Glycine max Uncharacterized protein (LOC100820359)

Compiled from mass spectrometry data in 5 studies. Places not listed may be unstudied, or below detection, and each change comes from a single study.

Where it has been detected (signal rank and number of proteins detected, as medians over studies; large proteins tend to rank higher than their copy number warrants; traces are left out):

- leaf: no. 700 of 7200 (1 study)
- root: no. 1400 of 5500 (1 study)
- alternative protein food: no. 1300 of 4300 (1 study)
- seed: no. 1400 of 3500 (1 study)
- radicle: no. 1400 of 3100 (1 study)